Sus scrofa Aquaporin-5 (AQP5)

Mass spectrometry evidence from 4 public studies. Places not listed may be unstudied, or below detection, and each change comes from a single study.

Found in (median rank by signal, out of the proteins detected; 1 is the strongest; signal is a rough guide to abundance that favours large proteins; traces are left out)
lung; no. 340 of 4600 (1 study)
lung; no. 740 of 6100 (1 study)
sperm; no. 1100 of 1800 (1 study)

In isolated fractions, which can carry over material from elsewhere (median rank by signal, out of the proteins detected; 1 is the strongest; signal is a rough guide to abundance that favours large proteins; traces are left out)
seminal plasma, extracellular vesicles; no. 440 of 1800 (1 study)